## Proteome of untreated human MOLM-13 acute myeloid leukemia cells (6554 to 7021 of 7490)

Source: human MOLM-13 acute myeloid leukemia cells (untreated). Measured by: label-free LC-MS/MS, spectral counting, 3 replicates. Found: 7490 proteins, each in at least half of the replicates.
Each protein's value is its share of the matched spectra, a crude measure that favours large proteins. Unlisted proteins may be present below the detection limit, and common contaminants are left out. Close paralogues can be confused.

rank	gene	description	share (ppm)
6554	PKP4	Plakophilin-4	13
6555	SLC22A11	Solute carrier family 22 member 11	13
6556	ZBTB38	Zinc finger and BTB domain-containing protein 38	13
6557	CHN1	N-chimaerin	13
6558	NP_001035745.1	tetratricopeptide repeat protein 23	13
6559	WDTC1	WD and tetratricopeptide repeats protein 1	13
6560	XP_001721292.4	HEAT repeat-containing protein 7B1	13
6561	ZNF532	Zinc finger protein 532	13
6562	CYP2A13	Cytochrome P450 2A13	13
6563	NFIC	Nuclear factor 1 C-type	13
6564	KMT5B	Histone-lysine N-methyltransferase KMT5B	13
6565	COL5A3	Collagen alpha-3(V) chain	13
6566	ELL2	RNA polymerase II elongation factor ELL2	13
6567	KIF1C	Kinesin-like protein KIF1C	13
6568	PDE6C	Cone cGMP-specific 3',5'-cyclic phosphodiesterase subunit alpha'	13
6569	LPA	Apolipoprotein(a)	13
6570	DUSP11	RNA/RNP complex-1-interacting phosphatase	13
6571	PI4KB	Phosphatidylinositol 4-kinase beta	13
6572	NFYB	Nuclear transcription factor Y subunit beta	13
6573	NUP42	Nucleoporin NUP42	13
6574	SH2D3A	SH2 domain-containing protein 3A	13
6575	ECD	Protein ecdysoneless homolog	13
6576	MAGI2	Membrane-associated guanylate kinase, WW and PDZ domain-containing protein 2	13
6577	FRRS1L	DOMON domain-containing protein FRRS1L	13
6578	DPYSL4	Dihydropyrimidinase-related protein 4	13
6579	PAN2	PAN2-PAN3 deadenylation complex catalytic subunit PAN2	13
6580	PIP4P1	Type 1 phosphatidylinositol 4,5-bisphosphate 4-phosphatase	13
6581	TMEM131	Transmembrane protein 131	13
6582	SIPA1L1	Signal-induced proliferation-associated 1-like protein 1	13
6583	PHF20L1	PHD finger protein 20-like protein 1	13
6584	FGD3	FYVE, RhoGEF and PH domain-containing protein 3	13
6585	ECE2	Endothelin-converting enzyme 2	13
6586	SLC25A16	Solute carrier family 25 member 16	13
6587	C15orf39	Uncharacterized protein C15orf39	13
6588	SOHLH2	Spermatogenesis- and oogenesis-specific basic helix-loop-helix-containing protein 2	13
6589	MSH5	MutS protein homolog 5	13
6590	USP43	Ubiquitin carboxyl-terminal hydrolase 43	13
6591	NP_001245234.1	coiled-coil domain-containing protein 74A isoform 3	13
6592	RAB12	Ras-related protein Rab-12	13
6593	DNMT3B	DNA (cytosine-5)-methyltransferase 3B	13
6594	PTCD2	Pentatricopeptide repeat-containing protein 2, mitochondrial	13
6595	GOLGA6L10/GOLGA6L9	Golgin subfamily A member 6-like protein 10	13
6596	ERI2	ERI1 exoribonuclease 2	13
6597	TRPC4	Short transient receptor potential channel 4	13
6598	MOB2	MOB kinase activator 2	13
6599	TRPC3	Short transient receptor potential channel 3	13
6600	ANKRD35	Ankyrin repeat domain-containing protein 35	13
6601	TDRD12	Putative ATP-dependent RNA helicase TDRD12	13
6602	PDE4D	3',5'-cyclic-AMP phosphodiesterase 4D	13
6603	BRWD3	Bromodomain and WD repeat-containing protein 3	13
6604	PLS3	Plastin-3	13
6605	ZGPAT	Zinc finger CCCH-type with G patch domain-containing protein	13
6606	TMTC4	Protein O-mannosyl-transferase TMTC4	13
6607	HIPK3	Homeodomain-interacting protein kinase 3	13
6608	KREMEN1	Kremen protein 1	13
6609	REDIC1	Regulator of DNA class I crossover intermediates 1	13
6610	FANCD2	Fanconi anemia group D2 protein	13
6611	ANKRD20A3P/ANKRD20A2P/ANKRD20A4P/…	Putative ankyrin repeat domain-containing protein 20A3	13
6612	NUGGC	Nuclear GTPase SLIP-GC	13
6613	ARHGAP28	Rho GTPase-activating protein 28	13
6614	XP_003960233.1	myomegalin-like isoform 1	13
6615	RAG1	V(D)J recombination-activating protein 1	13
6616	BRWD1	Bromodomain and WD repeat-containing protein 1	13
6617	ZNF512	Zinc finger protein 512	13
6618	NSUN4	5-cytosine rRNA methyltransferase NSUN4	13
6619	NTSR2	Neurotensin receptor type 2	13
6620	NOD1	Nucleotide-binding oligomerization domain-containing protein 1	13
6621	ZCCHC14	Zinc finger CCHC domain-containing protein 14	13
6622	ARHGAP11A	Rho GTPase-activating protein 11A	13
6623	SNPH	Syntaphilin	13
6624	ZKSCAN5	Zinc finger protein with KRAB and SCAN domains 5	13
6625	ATP6V0A4	V-type proton ATPase 116 kDa subunit a 4	13
6626	LPAR3	Lysophosphatidic acid receptor 3	13
6627	DPF3	Zinc finger protein DPF3	13
6628	MARCO	Macrophage receptor MARCO	13
6629	GMEB1	Glucocorticoid modulatory element-binding protein 1	13
6630	PRKAR2B	cAMP-dependent protein kinase type II-beta regulatory subunit	13
6631	ZMIZ1	Zinc finger MIZ domain-containing protein 1	13
6632	CDC42BPB	Serine/threonine-protein kinase MRCK beta	13
6633	EPHB3	Ephrin type-B receptor 3	13
6634	PTTG1IP	Pituitary tumor-transforming gene 1 protein-interacting protein	13
6635	PLXDC1	Plexin domain-containing protein 1	13
6636	CYP2A7	Cytochrome P450 2A7	13
6637	RSPRY1	RING finger and SPRY domain-containing protein 1	13
6638	ADO	2-aminoethanethiol dioxygenase	13
6639	PCDHB12	Protocadherin beta-12	13
6640	WDR55	WD repeat-containing protein 55	13
6641	HAUS7	HAUS augmin-like complex subunit 7	13
6642	CXXC5	CXXC-type zinc finger protein 5	13
6643	LGI1	Leucine-rich glioma-inactivated protein 1	13
6644	UCK1	Uridine-cytidine kinase 1	13
6645	DEPDC7	DEP domain-containing protein 7	13
6646	NP_001019778.1	uncharacterized protein C7orf66	13
6647	CACFD1	Calcium channel flower homolog	13
6648	NCOR2	Nuclear receptor corepressor 2	13
6649	CNTN4	Contactin-4	13
6650	GBA1	Lysosomal acid glucosylceramidase	13
6651	DCBLD1	Discoidin, CUB and LCCL domain-containing protein 1	13
6652	MAF	Transcription factor Maf	13
6653	MPEG1	Macrophage-expressed gene 1 protein	13
6654	ATMIN	ATM interactor	13
6655	SEMA4D	Semaphorin-4D	13
6656	PTTG1/PTTG2	Securin	13
6657	ABCC3	ATP-binding cassette sub-family C member 3	13
6658	AURKA	Aurora kinase A	13
6659	MTHFSD	Methenyltetrahydrofolate synthase domain-containing protein	13
6660	BPIFB2	BPI fold-containing family B member 2	13
6661	MT-ND2	NADH-ubiquinone oxidoreductase chain 2	13
6662	P2RX4	P2X purinoceptor 4	11
6663	EN1	Homeobox protein engrailed-1	11
6664	ECM2	Extracellular matrix protein 2	11
6665	SIGLEC9	Sialic acid-binding Ig-like lectin 9	11
6666	NLRC4	NLR family CARD domain-containing protein 4	11
6667	PMF1	Polyamine-modulated factor 1	11
6668	TDRD10	Tudor domain-containing protein 10	11
6669	PAGR1	PAXIP1-associated glutamate-rich protein 1	11
6670	FASTKD3	FAST kinase domain-containing protein 3, mitochondrial	11
6671	ADGRF1	Adhesion G-protein coupled receptor F1	11
6672	TRIM35	E3 ubiquitin-protein ligase TRIM35	11
6673	BRSK2	Serine/threonine-protein kinase BRSK2	11
6674	VKORC1L1	Vitamin K epoxide reductase complex subunit 1-like protein 1	11
6675	PAAF1	Proteasomal ATPase-associated factor 1	11
6676	SCARA5	Scavenger receptor class A member 5	11
6677	SPATA31A3/SPATA31A1	Spermatogenesis-associated protein 31A3	11
6678	FAM47B	Protein FAM47B	11
6679	NOSTRIN	Nostrin	11
6680	BCKDK	Branched-chain alpha-ketoacid dehydrogenase kinase	11
6681	OLFML2A	Olfactomedin-like protein 2A	11
6682	GABPB1	GA-binding protein subunit beta-1	11
6683	HOXA4	Homeobox protein Hox-A4	11
6684	PCSK6	Proprotein convertase subtilisin/kexin type 6	11
6685	SH3BP5	SH3 domain-binding protein 5	11
6686	ANKMY2	Ankyrin repeat and MYND domain-containing protein 2	11
6687	KATNAL1	Katanin p60 ATPase-containing subunit A-like 1	11
6688	BARHL2	BarH-like 2 homeobox protein	11
6689	POLR2K	DNA-directed RNA polymerases I, II, and III subunit RPABC4	11
6690	DES	Desmin	11
6691	YTHDF1	YTH domain-containing family protein 1	11
6692	PRSS55	Serine protease 55	11
6693	GGACT	Gamma-glutamylaminecyclotransferase	11
6694	ATF1	Cyclic AMP-dependent transcription factor ATF-1	11
6695	TRAF7	E3 ubiquitin-protein ligase TRAF7	11
6696	A1BG	Alpha-1B-glycoprotein	11
6697	NSMF	NMDA receptor synaptonuclear signaling and neuronal migration factor	11
6698	AP3M2	AP-3 complex subunit mu-2	11
6699	TSR2	Pre-rRNA-processing protein TSR2 homolog	11
6700	LIMCH1	LIM and calponin homology domains-containing protein 1	11
6701	LRRTM4	Leucine-rich repeat transmembrane neuronal protein 4	11
6702	TEKT4	Tektin-4	11
6703	CEMIP2	Cell surface hyaluronidase CEMIP2	11
6704	PCDH11Y	Protocadherin-11 Y-linked	11
6705	TOPAZ1	Protein TOPAZ1	11
6706	ARMC12	Armadillo repeat-containing protein 12	11
6707	TTBK1	Tau-tubulin kinase 1	11
6708	TTC24	Tetratricopeptide repeat protein 24	11
6709	SLC6A15	Sodium-dependent neutral amino acid transporter B(0)AT2	11
6710	SYNJ2	Synaptojanin-2	11
6711	POMK	Protein O-mannose kinase	11
6712	PANX2	Pannexin-2	11
6713	SSH1	Protein phosphatase Slingshot homolog 1	11
6714	LRMDA	Leucine-rich melanocyte differentiation-associated protein	11
6715	TIGD2	Tigger transposable element-derived protein 2	11
6716	UROC1	Urocanate hydratase	11
6717	ZNF836/ZNF841	Zinc finger protein 836	11
6718	AGBL1	Cytosolic carboxypeptidase 4	11
6719	COL18A1	Collagen alpha-1(XVIII) chain	11
6720	INPP4B	Inositol polyphosphate 4-phosphatase type II	11
6721	NINL	Ninein-like protein	11
6722	SLC16A6	Monocarboxylate transporter 7	11
6723	MAMLD1	Mastermind-like domain-containing protein 1	11
6724	DACT2	Dapper homolog 2	11
6725	TYW5	tRNA wybutosine-synthesizing protein 5	11
6726	POLG	DNA polymerase subunit gamma-1	11
6727	NP_055802.1	protein turtle homolog B precursor	11
6728	ZNF536	Zinc finger protein 536	11
6729	IL12RB1	Interleukin-12 receptor subunit beta-1	11
6730	IPO13	Importin-13	11
6731	CACNA2D3	Voltage-dependent calcium channel subunit alpha-2/delta-3	11
6732	CHDH	Choline dehydrogenase, mitochondrial	11
6733	LRRC37A2/LRRC37A	Leucine-rich repeat-containing protein 37A2	11
6734	KLF3	Krueppel-like factor 3	11
6735	AGO4	Protein argonaute-4	11
6736	XP_003960696.1	uncharacterized protein LOC388210	11
6737	ASL	Argininosuccinate lyase	11
6738	PLOD2	Procollagen-lysine,2-oxoglutarate 5-dioxygenase 2	11
6739	SDHAF2	Succinate dehydrogenase assembly factor 2, mitochondrial	11
6740	CAPN3	Calpain-3	11
6741	GABRA4	Gamma-aminobutyric acid receptor subunit alpha-4	11
6742	RNF112	RING finger protein 112	11
6743	EZH1	Histone-lysine N-methyltransferase EZH1	11
6744	PRKD3	Serine/threonine-protein kinase D3	11
6745	ADRA2C	Alpha-2C adrenergic receptor	11
6746	ZNF599	Zinc finger protein 599	11
6747	KIF13B	Kinesin-like protein KIF13B	11
6748	MAPK8IP1	C-Jun-amino-terminal kinase-interacting protein 1	11
6749	CSGALNACT2	Chondroitin sulfate N-acetylgalactosaminyltransferase 2	11
6750	STEAP3	Metalloreductase STEAP3	11
6751	PCDHB1	Protocadherin beta-1	11
6752	MAGEB3	Melanoma-associated antigen B3	11
6753	PTPRG	Receptor-type tyrosine-protein phosphatase gamma	11
6754	NECTIN1	Nectin-1	11
6755	TUB	Tubby protein homolog	11
6756	MOV10L1	RNA helicase Mov10l1	11
6757	ADGRA2	Adhesion G protein-coupled receptor A2	11
6758	TTLL6	Tubulin polyglutamylase TTLL6	11
6759	NECAP1	Adaptin ear-binding coat-associated protein 1	11
6760	SLC12A7	Solute carrier family 12 member 7	11
6761	SCN7A	Sodium channel protein type 7 subunit alpha	11
6762	CEACAM20	Cell adhesion molecule CEACAM20	11
6763	ZBTB46	Zinc finger and BTB domain-containing protein 46	11
6764	BMP1	Bone morphogenetic protein 1	11
6765	UGT1A4	UDP-glucuronosyltransferase 1A4	11
6766	VIL1	Villin-1	11
6767	NAALAD2	N-acetylated-alpha-linked acidic dipeptidase 2	11
6768	ZFP57	Zinc finger protein 57 homolog	11
6769	INPP5F	Phosphatidylinositide phosphatase SAC2	11
6770	DNM1	Dynamin-1	11
6771	PROS1	Vitamin K-dependent protein S	11
6772	TSC1	Hamartin	11
6773	CSRNP2	Cysteine/serine-rich nuclear protein 2	11
6774	PMFBP1	Polyamine-modulated factor 1-binding protein 1	11
6775	SEMA3C	Semaphorin-3C	11
6776	CLCA2	Calcium-activated chloride channel regulator 2	11
6777	WWC1	Protein KIBRA	11
6778	ADCY10	Adenylate cyclase type 10	11
6779	SLC30A7	Zinc transporter 7	11
6780	CREBZF	CREB/ATF bZIP transcription factor	11
6781	TMEM127	Transmembrane protein 127	11
6782	CACNA1G	Voltage-dependent T-type calcium channel subunit alpha-1G	11
6783	DEF8	Differentially expressed in FDCP 8 homolog	11
6784	ITGA7	Integrin alpha-7	11
6785	TLL1	Tolloid-like protein 1	11
6786	SLC9A8	Sodium/hydrogen exchanger 8	11
6787	DAGLB	Diacylglycerol lipase-beta	11
6788	NUDT9	ADP-ribose pyrophosphatase, mitochondrial	11
6789	PNPLA8	Calcium-independent phospholipase A2-gamma	11
6790	CDK8/CDK19	Cyclin-dependent kinase 8	11
6791	CLSTN3	Calsyntenin-3	11
6792	ATRIP	ATR-interacting protein	11
6793	XP_003959994.1	formin-1-like	11
6794	FOXK2	Forkhead box protein K2	11
6795	TTC16	Tetratricopeptide repeat protein 16	11
6796	GARIN4	Golgi-associated RAB2 interactor protein 4	11
6797	GARNL3	GTPase-activating Rap/Ran-GAP domain-like protein 3	11
6798	CCDC85A	Coiled-coil domain-containing protein 85A	11
6799	TLE6	Transducin-like enhancer protein 6	11
6800	FIRRM	FIGNL1-interacting regulator of recombination and mitosis	11
6801	DND1	Dead end protein homolog 1	11
6802	SECISBP2	Selenocysteine insertion sequence-binding protein 2	11
6803	TIGD7	Tigger transposable element-derived protein 7	11
6804	POU3F2	POU domain, class 3, transcription factor 2	11
6805	GCC1	GRIP and coiled-coil domain-containing protein 1	11
6806	PTGR3	Prostaglandin reductase 3	11
6807	PDZD8	PDZ domain-containing protein 8	11
6808	INHBB	Inhibin beta B chain	11
6809	RBFA	Putative ribosome-binding factor A, mitochondrial	11
6810	NEBL	Nebulette	11
6811	SPZ1	Spermatogenic leucine zipper protein 1	11
6812	ODF2L	Protein BCAP	11
6813	TMEM116	Transmembrane protein 116	11
6814	CD177	CD177 antigen	11
6815	GPR158	Metabotropic glycine receptor	11
6816	IL3	Interleukin-3	11
6817	RFX4	Transcription factor RFX4	11
6818	TYW1	S-adenosyl-L-methionine-dependent tRNA 4-demethylwyosine synthase TYW1	11
6819	ZCCHC2	Zinc finger CCHC domain-containing protein 2	11
6820	ADGRD1	Adhesion G-protein coupled receptor D1	11
6821	TBC1D22B	TBC1 domain family member 22B	11
6822	STC1	Stanniocalcin-1	11
6823	VWA5B2	von Willebrand factor A domain-containing protein 5B2	11
6824	ELFN1	Protein ELFN1	11
6825	CNTN2	Contactin-2	11
6826	CNTNAP5	Contactin-associated protein-like 5	11
6827	ABCA5	Cholesterol transporter ABCA5	11
6828	PRKCE	Protein kinase C epsilon type	11
6829	MAP2K5	Dual specificity mitogen-activated protein kinase kinase 5	11
6830	TFR2	Transferrin receptor protein 2	11
6831	CCSER1	Serine-rich coiled-coil domain-containing protein 1	11
6832	TRDMT1	tRNA (cytosine(38)-C(5))-methyltransferase	11
6833	RAD9A	Cell cycle checkpoint control protein RAD9A	11
6834	SUSD2	Sushi domain-containing protein 2	11
6835	TMEM247	Transmembrane protein 247	11
6836	SARM1	NAD(+) hydrolase SARM1	11
6837	CNTNAP1	Contactin-associated protein 1	11
6838	RGS20	Regulator of G-protein signaling 20	11
6839	UNC5C	Netrin receptor UNC5C	11
6840	CD163	Scavenger receptor cysteine-rich type 1 protein M130	11
6841	ADCK2	Uncharacterized aarF domain-containing protein kinase 2	11
6842	PAPPA2	Pappalysin-2	11
6843	EDEM1	ER degradation-enhancing alpha-mannosidase-like protein 1	11
6844	SEMA4G	Semaphorin-4G	11
6845	NME3	Nucleoside diphosphate kinase 3	11
6846	MPND	MPN domain-containing protein	11
6847	BMPR2	Bone morphogenetic protein receptor type-2	11
6848	SMTN	Smoothelin	11
6849	MPHOSPH9	M-phase phosphoprotein 9	11
6850	DDR1	Epithelial discoidin domain-containing receptor 1	11
6851	FEM1A	Protein fem-1 homolog A	11
6852	DKK1	Dickkopf-related protein 1	11
6853	MLST8	Target of rapamycin complex subunit LST8	11
6854	TMEM200A	Transmembrane protein 200A	11
6855	KIF3A	Kinesin-like protein KIF3A	11
6856	SLC4A9	Anion exchange protein 4	11
6857	HNMT	Histamine N-methyltransferase	11
6858	KLHL24	Kelch-like protein 24	11
6859	GNPDA2	Glucosamine-6-phosphate deaminase 2	11
6860	SLC33A1	Acetyl-coenzyme A transporter 1	11
6861	PGAP1	GPI inositol-deacylase	11
6862	OSTM1	Osteopetrosis-associated transmembrane protein 1	11
6863	METTL5	rRNA N(6)-adenosine-methyltransferase METTL5	11
6864	RIGI	Antiviral innate immune response receptor RIG-I	11
6865	PPCDC	Phosphopantothenoylcysteine decarboxylase	11
6866	OBSL1	Obscurin-like protein 1	11
6867	NP_001694.2	brain-specific angiogenesis inhibitor 2 precursor	11
6868	PISD	Phosphatidylserine decarboxylase proenzyme, mitochondrial	11
6869	E2F4	Transcription factor E2F4	11
6870	MAP7D2	MAP7 domain-containing protein 2	11
6871	ENPEP	Glutamyl aminopeptidase	11
6872	TRPM5	Transient receptor potential cation channel subfamily M member 5	11
6873	HECA	Headcase protein homolog	11
6874	TBC1D1	TBC1 domain family member 1	11
6875	ARHGAP21	Rho GTPase-activating protein 21	11
6876	CASS4	Cas scaffolding protein family member 4	11
6877	PFKM	ATP-dependent 6-phosphofructokinase, muscle type	11
6878	TCF4	Transcription factor 4	11
6879	DSE	Dermatan-sulfate epimerase	11
6880	ATP8A1	Phospholipid-transporting ATPase IA	11
6881	PPP3CC	Serine/threonine-protein phosphatase 2B catalytic subunit gamma isoform	11
6882	HENMT1	Small RNA 2'-O-methyltransferase	11
6883	XP_003960359.1	LOW QUALITY PROTEIN: zinc finger protein 285	11
6884	KDR	Vascular endothelial growth factor receptor 2	11
6885	RAP1GAP2	Rap1 GTPase-activating protein 2	11
6886	MAP3K3	Mitogen-activated protein kinase kinase kinase 3	11
6887	MAMDC2	MAM domain-containing protein 2	11
6888	VPS8	Vacuolar protein sorting-associated protein 8 homolog	11
6889	PIH1D2	PIH1 domain-containing protein 2	11
6890	PBX3	Pre-B-cell leukemia transcription factor 3	11
6891	ADCY8	Adenylate cyclase type 8	11
6892	MYO1D	Unconventional myosin-Id	11
6893	TSEN34	tRNA-splicing endonuclease subunit Sen34	11
6894	NUDT16	U8 snoRNA-decapping enzyme	11
6895	GTF2H5	General transcription factor IIH subunit 5	11
6896	CDK5RAP2	CDK5 regulatory subunit-associated protein 2	11
6897	UBE2G2	Ubiquitin-conjugating enzyme E2 G2	11
6898	CYP2J2	Cytochrome P450 2J2	11
6899	CFAP206	Cilia- and flagella-associated protein 206	11
6900	SPDYE2/SPDYE2B	Speedy protein E2	11
6901	BCL7A	B-cell CLL/lymphoma 7 protein family member A	11
6902	CYFIP2	Cytoplasmic FMR1-interacting protein 2	11
6903	KAT6B/KAT6A	Histone acetyltransferase KAT6B	11
6904	MFSD10	Major facilitator superfamily domain-containing protein 10	11
6905	NLRP12	NACHT, LRR and PYD domains-containing protein 12	11
6906	NOTCH4	Neurogenic locus notch homolog protein 4	11
6907	ERCC8	DNA excision repair protein ERCC-8	11
6908	LCMT2	tRNA wybutosine-synthesizing protein 4	11
6909	LY86	Lymphocyte antigen 86	11
6910	CRACD	Capping protein-inhibiting regulator of actin dynamics	11
6911	ONECUT1	Hepatocyte nuclear factor 6	11
6912	KIAA1143	Uncharacterized protein KIAA1143	11
6913	MAST2	Microtubule-associated serine/threonine-protein kinase 2	11
6914	GBA2	Non-lysosomal glucosylceramidase	11
6915	KIF21A	Kinesin-like protein KIF21A	11
6916	EGFR	Epidermal growth factor receptor	11
6917	ITGA1	Integrin alpha-1	11
6918	PCDHA6	Protocadherin alpha-6	11
6919	ANKRD52	Serine/threonine-protein phosphatase 6 regulatory ankyrin repeat subunit C	11
6920	RET	Proto-oncogene tyrosine-protein kinase receptor Ret	11
6921	XP_001717247.1	uncharacterized protein LOC731282	11
6922	XP_003959963.1	uncharacterized protein LOC101060085	11
6923	MIS12	Protein MIS12 homolog	11
6924	TDRD1	Tudor domain-containing protein 1	11
6925	ASAP2	Arf-GAP with SH3 domain, ANK repeat and PH domain-containing protein 2	11
6926	S1PR1	Sphingosine 1-phosphate receptor 1	11
6927	TMPRSS15	Enteropeptidase	11
6928	DGKD	Diacylglycerol kinase delta	11
6929	CDK5R1	Cyclin-dependent kinase 5 activator 1	11
6930	SGSM3	Small G protein signaling modulator 3	11
6931	PLCD4	1-phosphatidylinositol 4,5-bisphosphate phosphodiesterase delta-4	11
6932	GABARAPL2	Gamma-aminobutyric acid receptor-associated protein-like 2	11
6933	DEPTOR	DEP domain-containing mTOR-interacting protein	11
6934	ANKRD33	Photoreceptor ankyrin repeat protein	11
6935	PGS1	CDP-diacylglycerol--glycerol-3-phosphate 3-phosphatidyltransferase, mitochondrial	11
6936	MSANTD4	Myb/SANT-like DNA-binding domain-containing protein 4	11
6937	PLCL1	Inactive phospholipase C-like protein 1	11
6938	DENND4C	DENN domain-containing protein 4C	11
6939	HSD17B7	3-keto-steroid reductase/17-beta-hydroxysteroid dehydrogenase 7	11
6940	NME8	Thioredoxin domain-containing protein 3	11
6941	TBCEL	Tubulin-specific chaperone cofactor E-like protein	11
6942	HPCAL4	Hippocalcin-like protein 4	11
6943	CWC25	Pre-mRNA-splicing factor CWC25 homolog	11
6944	PEX26	Peroxisome assembly protein 26	11
6945	ABTB1	Ankyrin repeat and BTB/POZ domain-containing protein 1	11
6946	SEPSECS	O-phosphoseryl-tRNA(Sec) selenium transferase	11
6947	PCDH12	Protocadherin-12	11
6948	CRIM1	Cysteine-rich motor neuron 1 protein	11
6949	HUNK	Hormonally up-regulated neu tumor-associated kinase	11
6950	XP_003118580.4	probable palmitoyltransferase ZDHHC11B	11
6951	MICAL2	[F-actin]-monooxygenase MICAL2	11
6952	CES2	Cocaine esterase	11
6953	TRPC4AP	Short transient receptor potential channel 4-associated protein	11
6954	PCDHA12	Protocadherin alpha-12	11
6955	ZC3H3	Zinc finger CCCH domain-containing protein 3	11
6956	ASTE1	Single-strand DNA endonuclease ASTE1	11
6957	VSX1	Visual system homeobox 1	11
6958	RGPD8	RANBP2-like and GRIP domain-containing protein 8	11
6959	XAF1	XIAP-associated factor 1	11
6960	MYLK	Myosin light chain kinase, smooth muscle	11
6961	TRIM27	Zinc finger protein RFP	11
6962	ELL	RNA polymerase II elongation factor ELL	11
6963	CACNG3	Voltage-dependent calcium channel gamma-3 subunit	11
6964	NUDT15	Nucleotide triphosphate diphosphatase NUDT15	11
6965	POP4	Ribonuclease P protein subunit p29	11
6966	CYSLTR1	Cysteinyl leukotriene receptor 1	11
6967	EPB41L4B	Band 4.1-like protein 4B	11
6968	SP140	Nuclear body protein SP140	11
6969	EXD1	piRNA biogenesis protein EXD1	11
6970	TMEM121B	Transmembrane protein 121B	11
6971	DCAF8L1	DDB1- and CUL4-associated factor 8-like protein 1	11
6972	ATF7IP	Activating transcription factor 7-interacting protein 1	11
6973	DDX28	Probable ATP-dependent RNA helicase DDX28	11
6974	CFH	Complement factor H	11
6975	LILRB5	Leukocyte immunoglobulin-like receptor subfamily B member 5	11
6976	GPR87	G-protein coupled receptor 87	11
6977	EFCAB12	EF-hand calcium-binding domain-containing protein 12	11
6978	TICAM1	TIR domain-containing adapter molecule 1	11
6979	OR5J2	Olfactory receptor 5J2	11
6980	HS6ST2	Heparan-sulfate 6-O-sulfotransferase 2	11
6981	PCDH7	Protocadherin-7	11
6982	GARIN3	Golgi-associated RAB2 interactor protein 3	11
6983	ASB6	Ankyrin repeat and SOCS box protein 6	11
6984	GCFC2	Intron Large complex component GCFC2	11
6985	KLHL13	Kelch-like protein 13	11
6986	GIMAP7	GTPase IMAP family member 7	11
6987	FAM171A1	Protein FAM171A1	11
6988	SENP8	Sentrin-specific protease 8	11
6989	ARIH1	E3 ubiquitin-protein ligase ARIH1	11
6990	GRK7	Rhodopsin kinase GRK7	11
6991	PLA2G4B	Cytosolic phospholipase A2 beta	11
6992	IRF4	Interferon regulatory factor 4	11
6993	PLCD1	1-phosphatidylinositol 4,5-bisphosphate phosphodiesterase delta-1	11
6994	LY6K	Lymphocyte antigen 6K	11
6995	REST	RE1-silencing transcription factor	11
6996	CKAP2L	Cytoskeleton-associated protein 2-like	11
6997	LTK	Leukocyte tyrosine kinase receptor	11
6998	RIOK2	Serine/threonine-protein kinase RIO2	11
6999	IL1RL2	Interleukin-1 receptor-like 2	11
7000	TAF6	Transcription initiation factor TFIID subunit 6	11
7001	MTMR11	Myotubularin-related protein 11	11
7002	ADAD2	Adenosine deaminase domain-containing protein 2	11
7003	AP1S3	AP-1 complex subunit sigma-3	11
7004	LINGO2	Leucine-rich repeat and immunoglobulin-like domain-containing nogo receptor-interacting protein 2	11
7005	CES5A	Carboxylesterase 5A	11
7006	MST1R	Macrophage-stimulating protein receptor	11
7007	GRM5	Metabotropic glutamate receptor 5	11
7008	SPOCK3	Testican-3	11
7009	PDE8A	High affinity cAMP-specific and IBMX-insensitive 3',5'-cyclic phosphodiesterase 8A	11
7010	ANKFN1	Ankyrin repeat and fibronectin type-III domain-containing protein 1	11
7011	EFHC2	EF-hand domain-containing family member C2	11
7012	CASP9	Caspase-9	11
7013	SYN3	Synapsin-3	11
7014	NFASC	Neurofascin	11
7015	RASGRP1	RAS guanyl-releasing protein 1	11
7016	P3H2	Prolyl 3-hydroxylase 2	11
7017	AHI1	Jouberin	11
7018	ARL9	ADP-ribosylation factor-like protein 9	11
7019	FYB2	FYN-binding protein 2	11
7020	USP26	Ubiquitin carboxyl-terminal hydrolase 26	11
7021	RC3H1	Roquin-1	11